## MYCT1 MYC target 1, Sus scrofa

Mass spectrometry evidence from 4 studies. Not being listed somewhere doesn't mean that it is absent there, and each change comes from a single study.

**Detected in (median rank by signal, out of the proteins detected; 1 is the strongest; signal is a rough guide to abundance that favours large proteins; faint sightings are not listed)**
• lung — rank 2400 of 6100 (1 study)
• lung — rank 2300 of 4600 (1 study)
• pancreas — rank 3300 of 6900 (1 study)
• longissimus dorsi muscle — rank 3400 of 5100 (1 study)